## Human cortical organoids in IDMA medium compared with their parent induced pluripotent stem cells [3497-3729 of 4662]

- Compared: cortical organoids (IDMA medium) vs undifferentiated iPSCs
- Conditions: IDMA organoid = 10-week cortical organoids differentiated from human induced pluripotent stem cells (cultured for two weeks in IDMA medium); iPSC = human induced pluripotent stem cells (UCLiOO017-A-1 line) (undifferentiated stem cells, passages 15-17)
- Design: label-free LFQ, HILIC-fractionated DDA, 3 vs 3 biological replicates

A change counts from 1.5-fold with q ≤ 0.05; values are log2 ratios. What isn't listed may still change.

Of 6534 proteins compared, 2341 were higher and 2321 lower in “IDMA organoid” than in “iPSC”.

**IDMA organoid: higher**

| gene | description | log2 fold change | replicates agreeing |
| --- | --- | --- | --- |
| PDE4DIP | Myomegalin | +1.3 | 3/3 |
| SPIN1 | Spindlin-1 | +1.3 | 3/3 |
| FAM20B | Glycosaminoglycan xylosylkinase | +1.3 | 3/3 |
| TRAPPC1 | Trafficking protein particle complex subunit 1 | +1.3 | 3/3 |
| NUTF2 | Nuclear transport factor 2 | +1.3 | 3/3 |
| MBOAT7 | Membrane-bound acylglycerophosphatidylinositol O-acyltransferase MBOAT7 | +1.3 | 3/3 |
| MTX2 | Metaxin-2 | +1.3 | 3/3 |
| ACOT9 | Acyl-coenzyme A thioesterase 9, mitochondrial | +1.3 | 3/3 |
| FAT3 | Protocadherin Fat 3 | +1.3 | 3/3 |
| SLC25A15 | Mitochondrial ornithine transporter 1 | +1.3 | 3/3 |
| CARS2 | Probable cysteine--tRNA ligase, mitochondrial | +1.3 | 3/3 |
| TSC1 | Hamartin | +1.3 | 3/3 |
| AP1G1 | AP-1 complex subunit gamma-1 | +1.3 | 3/3 |
| COQ9 | Ubiquinone biosynthesis protein COQ9, mitochondrial | +1.3 | 3/3 |
| CENPV | Centromere protein V | +1.3 | 3/3 |
| STAM2 | Signal transducing adapter molecule 2 | +1.3 | 3/3 |
| CCDC88A | Girdin | +1.3 | 3/3 |
| VPS29 | Vacuolar protein sorting-associated protein 29 | +1.3 | 3/3 |
| TXNL1 | Thioredoxin-like protein 1 | +1.3 | 3/3 |
| VDAC2 | Non-selective voltage-gated ion channel VDAC2 | +1.3 | 3/3 |
| LSS | Lanosterol synthase | +1.3 | 3/3 |
| HEXA | Beta-hexosaminidase subunit alpha | +1.3 | 3/3 |
| CXorf38 | Uncharacterized protein CXorf38 | +1.3 | 3/3 |
| SEC23A | Protein transport protein Sec23A | +1.3 | 3/3 |
| PTPN11 | Tyrosine-protein phosphatase non-receptor type 11 | +1.3 | 3/3 |
| DLD | Dihydrolipoyl dehydrogenase, mitochondrial | +1.3 | 3/3 |
| LANCL1 | Glutathione S-transferase LANCL1 | +1.3 | 3/3 |
| GGPS1 | Geranylgeranyl pyrophosphate synthase | +1.3 | 3/3 |
| LMAN2 | Vesicular integral-membrane protein VIP36 | +1.3 | 3/3 |
| MRPS10 | Small ribosomal subunit protein uS10m | +1.3 | 3/3 |
| ATP1A1 | Sodium/potassium-transporting ATPase subunit alpha-1 | +1.3 | 3/3 |
| HEATR5B | HEAT repeat-containing protein 5B | +1.3 | 3/3 |
| TLN2 | Talin-2 | +1.3 | 3/3 |
| PC | Pyruvate carboxylase, mitochondrial | +1.3 | 3/3 |
| VDAC1 | Non-selective voltage-gated ion channel VDAC1 | +1.3 | 3/3 |
| RP2 | Protein XRP2 | +1.3 | 3/3 |
| ABL2 | Tyrosine-protein kinase ABL2 | +1.3 | 3/3 |
| LRSAM1 | E3 ubiquitin-protein ligase LRSAM1 | +1.3 | 3/3 |
| XPR1 | Solute carrier family 53 member 1 | +1.3 | 3/3 |
| AMPD2 | AMP deaminase 2 | +1.2 | 3/3 |
| SMS | Spermine synthase | +1.2 | 3/3 |
| TIMM9 | Mitochondrial import inner membrane translocase subunit Tim9 | +1.2 | 3/3 |
| GHITM | Growth hormone-inducible transmembrane protein | +1.2 | 3/3 |
| PCIF1 | mRNA (2'-O-methyladenosine-N(6)-)-methyltransferase | +1.2 | 3/3 |
| TXNRD2 | Thioredoxin reductase 2, mitochondrial | +1.2 | 3/3 |
| KIAA1191 | Putative monooxygenase p33MONOX | +1.2 | 3/3 |
| PRDX5 | Peroxiredoxin-5, mitochondrial | +1.2 | 3/3 |
| LOC122526780 | Uncharacterized protein | +1.2 | 3/3 |
| LGALS8 | Galectin-8 | +1.2 | 3/3 |
| ATP5PO | ATP synthase peripheral stalk subunit OSCP, mitochondrial | +1.2 | 3/3 |
| SDHB | Succinate dehydrogenase [ubiquinone] iron-sulfur subunit, mitochondrial | +1.2 | 3/3 |
| KIDINS220 | Kinase D-interacting substrate of 220 kDa | +1.2 | 3/3 |
| PITPNA | Phosphatidylinositol transfer protein alpha isoform | +1.2 | 3/3 |
| PSMD12 | 26S proteasome non-ATPase regulatory subunit 12 | +1.2 | 3/3 |
| TUFM | Elongation factor Tu, mitochondrial | +1.2 | 3/3 |
| B4GAT1 | Beta-1,4-glucuronyltransferase 1 | +1.2 | 3/3 |
| HEBP2 | Heme-binding protein 2 | +1.2 | 3/3 |
| RHEB | GTP-binding protein Rheb | +1.2 | 3/3 |
| FER | Tyrosine-protein kinase Fer | +1.2 | 3/3 |
| IQSEC2 | IQ motif and SEC7 domain-containing protein 2 | +1.2 | 3/3 |
| NDUFA9 | NADH dehydrogenase [ubiquinone] 1 alpha subcomplex subunit 9, mitochondrial | +1.2 | 3/3 |
| SEPTIN7 | Septin-7 | +1.2 | 3/3 |
| ARHGAP35 | Rho GTPase-activating protein 35 | +1.2 | 3/3 |
| AKR1A1 | Aldo-keto reductase family 1 member A1 | +1.2 | 3/3 |
| TRAF6 | TNF receptor-associated factor 6 | +1.2 | 3/3 |
| H3-7 | Histone H3-7 | +1.2 | 3/3 |
| IMMT | MICOS complex subunit MIC60 | +1.2 | 3/3 |
| LGALS1 | Galectin-1 | +1.2 | 3/3 |
| HPRT1 | Hypoxanthine-guanine phosphoribosyltransferase | +1.2 | 3/3 |
| KSR1 | Kinase suppressor of Ras 1 | +1.2 | 3/3 |
| CASTOR2 | Cytosolic arginine sensor for mTORC1 subunit 2 | +1.2 | 3/3 |
| MTMR7 | Phosphatidylinositol-3-phosphate phosphatase MTMR7 | +1.2 | 3/3 |
| AP1B1 | AP-1 complex subunit beta-1 | +1.2 | 3/3 |
| DHCR7 | 7-dehydrocholesterol reductase | +1.2 | 3/3 |
| PDP1 | [Pyruvate dehydrogenase [acetyl-transferring]]-phosphatase 1, mitochondrial | +1.2 | 3/3 |
| ATP1B3 | Sodium/potassium-transporting ATPase subunit beta-3 | +1.2 | 3/3 |
| UAP1L1 | UDP-N-acetylhexosamine pyrophosphorylase-like protein 1 | +1.2 | 3/3 |
| CNP | 2',3'-cyclic-nucleotide 3'-phosphodiesterase | +1.2 | 3/3 |
| DYNC1I2 | Cytoplasmic dynein 1 intermediate chain 2 | +1.2 | 3/3 |
| TOP2B | DNA topoisomerase 2-beta | +1.2 | 3/3 |
| CDC42EP4 | Cdc42 effector protein 4 | +1.2 | 3/3 |
| AGTPBP1 | Cytosolic carboxypeptidase 1 | +1.2 | 3/3 |
| MICU1 | Calcium uptake protein 1, mitochondrial | +1.2 | 3/3 |
| GAB1 | GRB2-associated-binding protein 1 | +1.2 | 3/3 |
| TBK1 | Serine/threonine-protein kinase TBK1 | +1.2 | 3/3 |
| ELOB | Elongin-B | +1.2 | 3/3 |
| TAMM41 | Phosphatidate cytidylyltransferase, mitochondrial | +1.2 | 3/3 |
| DIP2B | Disco-interacting protein 2 homolog B | +1.2 | 3/3 |
| RER1 | Protein RER1 | +1.2 | 2/2 |
| JAM3 | Junctional adhesion molecule C | +1.2 | 3/3 |
| CDK14 | Cyclin-dependent kinase 14 | +1.2 | 2/2 |
| ISOC1 | Isochorismatase domain-containing protein 1 | +1.2 | 3/3 |
| DOCK4 | Dedicator of cytokinesis protein 4 | +1.2 | 3/3 |
| HS6ST1 | Heparan-sulfate 6-O-sulfotransferase 1 | +1.2 | 3/3 |
| MTCL2 | Microtubule cross-linking factor 2 | +1.2 | 3/3 |
| BPGM | Bisphosphoglycerate mutase | +1.2 | 3/3 |
| SNAP47 | Synaptosomal-associated protein 47 | +1.2 | 3/3 |
| DNM1L | Dynamin-1-like protein | +1.2 | 3/3 |
| RTCA | RNA 3'-terminal phosphate cyclase | +1.2 | 3/3 |
| SEL1L | Protein sel-1 homolog 1 | +1.2 | 3/3 |
| YKT6 | Synaptobrevin homolog YKT6 | +1.2 | 3/3 |
| MRPS16 | Small ribosomal subunit protein bS16m | +1.2 | 3/3 |
| COQ6 | Ubiquinone biosynthesis monooxygenase COQ6, mitochondrial | +1.2 | 3/3 |
| VAMP7 | Vesicle-associated membrane protein 7 | +1.2 | 3/3 |
| AMZ2 | Archaemetzincin-2 | +1.2 | 3/3 |
| PDHA1 | Pyruvate dehydrogenase E1 component subunit alpha, somatic form, mitochondrial | +1.2 | 3/3 |
| SLAIN2 | SLAIN motif-containing protein 2 | +1.2 | 3/3 |
| EXOSC5 | Exosome complex component RRP46 | +1.2 | 3/3 |
| CAPZB | F-actin-capping protein subunit beta | +1.2 | 3/3 |
| HDHD3 | Haloacid dehalogenase-like hydrolase domain-containing protein 3 | +1.2 | 3/3 |
| UCHL5 | Ubiquitin carboxyl-terminal hydrolase isozyme L5 | +1.2 | 3/3 |
| BPHL | Serine hydrolase BPHL | +1.2 | 3/3 |

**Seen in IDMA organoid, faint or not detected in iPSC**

| symbol | description | replicates detected |
| --- | --- | --- |
| TM7SF3 | Transmembrane 7 superfamily member 3 | 3/3 |
| BBS7 | BBSome complex member BBS7 | 3/3 |
| EPG5 | Ectopic P granules protein 5 homolog | 3/3 |
| CRTC3 | CREB-regulated transcription coactivator 3 | 3/3 |
| DENND5B | DENN domain-containing protein 5B | 3/3 |
| CEP57 | Centrosomal protein of 57 kDa | 3/3 |
| B4GALT3 | Beta-1,4-galactosyltransferase 3 | 3/3 |
| SCN4B | Sodium channel regulatory subunit beta-4 | 3/3 |
| APPBP2 | Amyloid protein-binding protein 2 | 3/3 |
| NRDE2 | Nuclear exosome regulator NRDE2 | 3/3 |

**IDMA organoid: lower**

| gene name | name | log2 fold change | replicates agreeing |
| --- | --- | --- | --- |
| RPP38 | Ribonuclease P protein subunit p38 | -1.3 | 2/2 |
| CDV3 | Protein CDV3 homolog | -1.3 | 3/3 |
| GCN1 | Stalled ribosome sensor GCN1 | -1.3 | 3/3 |
| EIF3M | Eukaryotic translation initiation factor 3 subunit M | -1.3 | 3/3 |
| EXOSC1 | Exosome complex component CSL4 | -1.3 | 3/3 |
| MORF4L1 | Mortality factor 4-like protein 1 | -1.3 | 3/3 |
| PDXDC1 | Pyridoxal-dependent decarboxylase domain-containing protein 1 | -1.3 | 3/3 |
| C6orf120 | UPF0669 protein C6orf120 | -1.3 | 2/2 |
| QRICH1 | Transcriptional regulator QRICH1 | -1.3 | 3/3 |
| HSPA14 | Heat shock 70 kDa protein 14 | -1.3 | 3/3 |
| ASS1 | Argininosuccinate synthase | -1.3 | 3/3 |
| VWA8 | von Willebrand factor A domain-containing protein 8 | -1.3 | 3/3 |
| NLN | Neurolysin, mitochondrial | -1.3 | 3/3 |
| EIF3L | Eukaryotic translation initiation factor 3 subunit L | -1.3 | 3/3 |
| SUGT1 | Protein SGT1 homolog | -1.3 | 3/3 |
| XPC | DNA repair protein complementing XP-C cells | -1.3 | 3/3 |
| U2SURP | U2 snRNP-associated SURP motif-containing protein | -1.3 | 3/3 |
| IGF1R | Insulin-like growth factor 1 receptor | -1.3 | 3/3 |
| CLUH | Clustered mitochondria protein homolog | -1.3 | 3/3 |
| IARS1 | Isoleucine--tRNA ligase, cytoplasmic | -1.3 | 3/3 |
| PDIA6 | Protein disulfide-isomerase A6 | -1.3 | 3/3 |
| PLOD1 | Procollagen-lysine,2-oxoglutarate 5-dioxygenase 1 | -1.3 | 3/3 |
| DIAPH1 | Protein diaphanous homolog 1 | -1.3 | 3/3 |
| PRRC1 | Protein PRRC1 | -1.3 | 3/3 |
| EIF3F | Eukaryotic translation initiation factor 3 subunit F | -1.3 | 3/3 |
| CDC5L | Cell division cycle 5-like protein | -1.3 | 3/3 |
| ZC3H7A | Zinc finger CCCH domain-containing protein 7A | -1.3 | 3/3 |
| TPD52L2 | Tumor protein D54 | -1.3 | 3/3 |
| SMARCA4 | SWI/SNF-related matrix-associated actin-dependent regulator of chromatin subfamily A member 4 | -1.3 | 3/3 |
| PAPSS1 | Bifunctional 3'-phosphoadenosine 5'-phosphosulfate synthase 1 | -1.3 | 3/3 |
| SNX5 | Sorting nexin-5 | -1.3 | 3/3 |
| TRMT112 | Multifunctional methyltransferase subunit TRM112-like protein | -1.3 | 3/3 |
| UBE4B | Ubiquitin conjugation factor E4 B | -1.3 | 3/3 |
| MAGI1 | Membrane-associated guanylate kinase, WW and PDZ domain-containing protein 1 | -1.3 | 3/3 |
| NAP1L1 | Nucleosome assembly protein 1-like 1 | -1.3 | 3/3 |
| EIF3H | Eukaryotic translation initiation factor 3 subunit H | -1.3 | 3/3 |
| BCAT1 | Branched-chain-amino-acid aminotransferase, cytosolic | -1.3 | 3/3 |
| TLE1 | Transducin-like enhancer protein 1 | -1.3 | 3/3 |
| LTA4H | Leukotriene A-4 hydrolase | -1.3 | 3/3 |
| CNNM3 | Metal transporter CNNM3 | -1.3 | 3/3 |
| TAF10 | Transcription initiation factor TFIID subunit 10 | -1.3 | 3/3 |
| SSRP1 | FACT complex subunit SSRP1 | -1.3 | 3/3 |
| UBE2K | Ubiquitin-conjugating enzyme E2 K | -1.3 | 3/3 |
| PRPF40A | Pre-mRNA-processing factor 40 homolog A | -1.3 | 3/3 |
| QARS1 | Glutamine--tRNA ligase | -1.3 | 3/3 |
| KARS1 | Lysine--tRNA ligase | -1.3 | 3/3 |
| CAPZA1 | F-actin-capping protein subunit alpha-1 | -1.3 | 3/3 |
| IRF2BP2 | Interferon regulatory factor 2-binding protein 2 | -1.3 | 3/3 |
| NCOR1 | Nuclear receptor corepressor 1 | -1.3 | 3/3 |
| RPS13 | Small ribosomal subunit protein uS15 | -1.3 | 3/3 |
| PDIA4 | Protein disulfide-isomerase A4 | -1.3 | 3/3 |
| ZNF451 | E3 SUMO-protein ligase ZNF451 | -1.2 | 2/2 |
| UPF3B | Regulator of nonsense transcripts 3B | -1.2 | 3/3 |
| BSDC1 | BSD domain-containing protein 1 | -1.2 | 3/3 |
| GMPS | GMP synthase [glutamine-hydrolyzing] | -1.2 | 3/3 |
| SWAP70 | Switch-associated protein 70 | -1.2 | 3/3 |
| ALDH18A1 | Delta-1-pyrroline-5-carboxylate synthase | -1.2 | 3/3 |
| USP48 | Ubiquitin carboxyl-terminal hydrolase 48 | -1.2 | 3/3 |
| HSPBP1 | Hsp70-binding protein 1 | -1.2 | 3/3 |
| PRPF18 | Pre-mRNA-splicing factor 18 | -1.2 | 3/3 |
| PNKP | Bifunctional polynucleotide phosphatase/kinase | -1.2 | 3/3 |
| COQ8A | Atypical kinase COQ8A, mitochondrial | -1.2 | 3/3 |
| CDK9 | Cyclin-dependent kinase 9 | -1.2 | 3/3 |
| SLU7 | Pre-mRNA-splicing factor SLU7 | -1.2 | 3/3 |
| PAXBP1 | PAX3- and PAX7-binding protein 1 | -1.2 | 3/3 |
| ZPR1 | Zinc finger protein ZPR1 | -1.2 | 3/3 |
| MAT2A | S-adenosylmethionine synthase isoform type-2 | -1.2 | 3/3 |
| PPP6R3 | Serine/threonine-protein phosphatase 6 regulatory subunit 3 | -1.2 | 3/3 |
| SORBS3 | Vinexin | -1.2 | 3/3 |
| TAB2 | TGF-beta-activated kinase 1 and MAP3K7-binding protein 2 | -1.2 | 3/3 |
| PALM2AKAP2 | PALM2-AKAP2 fusion protein | -1.2 | 3/3 |
| NOS1AP | Carboxyl-terminal PDZ ligand of neuronal nitric oxide synthase protein | -1.2 | 3/3 |
| PABPN1 | Polyadenylate-binding protein 2 | -1.2 | 3/3 |
| EIF3D | Eukaryotic translation initiation factor 3 subunit D | -1.2 | 3/3 |
| HSPA5 | Endoplasmic reticulum chaperone BiP | -1.2 | 3/3 |
| TXNDC12 | Thioredoxin domain-containing protein 12 | -1.2 | 3/3 |
| TAF5 | Transcription initiation factor TFIID subunit 5 | -1.2 | 3/3 |
| NAA20 | N-alpha-acetyltransferase 20 | -1.2 | 3/3 |
| RPL10A | Large ribosomal subunit protein uL1 | -1.2 | 3/3 |
| ERBIN | Erbin | -1.2 | 2/2 |
| RPL7 | Large ribosomal subunit protein uL30 | -1.2 | 3/3 |
| PROM1 | Prominin-1 | -1.2 | 3/3 |
| NUP62 | Nuclear pore glycoprotein p62 | -1.2 | 3/3 |
| ZNF318 | Zinc finger protein 318 | -1.2 | 3/3 |
| PDS5A | Sister chromatid cohesion protein PDS5 homolog A | -1.2 | 3/3 |
| HSD17B12 | Very-long-chain 3-oxoacyl-CoA reductase | -1.2 | 3/3 |
| RPL27 | Large ribosomal subunit protein eL27 | -1.2 | 3/3 |
| AUP1 | Lipid droplet-regulating VLDL assembly factor AUP1 | -1.2 | 3/3 |
| PDAP1 | 28 kDa heat- and acid-stable phosphoprotein | -1.2 | 3/3 |
| UBAC2 | Ubiquitin-associated domain-containing protein 2 | -1.2 | 2/2 |
| IQCB1 | IQ calmodulin-binding motif-containing protein 1 | -1.2 | 3/3 |
| BCL9 | B-cell CLL/lymphoma 9 protein | -1.2 | 3/3 |
| TCF20 | Transcription factor 20 | -1.2 | 3/3 |
| PUF60 | Poly(U)-binding-splicing factor PUF60 | -1.2 | 3/3 |
| LIMA1 | LIM domain and actin-binding protein 1 | -1.2 | 3/3 |
| CTTN | Src substrate cortactin | -1.2 | 3/3 |
| POLR2A | DNA-directed RNA polymerase II subunit RPB1 | -1.2 | 3/3 |
| SSR1 | Translocon-associated protein subunit alpha | -1.2 | 3/3 |
| RPL23 | Large ribosomal subunit protein uL14 | -1.2 | 3/3 |
| HNRNPA1/HNRNPA1L2 | Heterogeneous nuclear ribonucleoprotein A1 | -1.2 | 3/3 |
| FAU | Ubiquitin-like FUBI-ribosomal protein eS30 fusion protein | -1.2 | 3/3 |
| SON | Protein SON | -1.2 | 3/3 |
| RBM10 | RNA-binding protein 10 | -1.2 | 3/3 |
| BICD2 | Protein bicaudal D homolog 2 | -1.2 | 3/3 |
| WNK1 | Serine/threonine-protein kinase WNK1 | -1.2 | 3/3 |
| RANGAP1 | Ran GTPase-activating protein 1 | -1.2 | 3/3 |
| ANAPC7 | Anaphase-promoting complex subunit 7 | -1.2 | 3/3 |
| NELFA | Negative elongation factor A | -1.2 | 3/3 |
| RPL31 | Large ribosomal subunit protein eL31 | -1.2 | 2/2 |
| RPL28 | Large ribosomal subunit protein eL28 | -1.2 | 3/3 |
| SART1 | U4/U6.U5 tri-snRNP-associated protein 1 | -1.1 | 3/3 |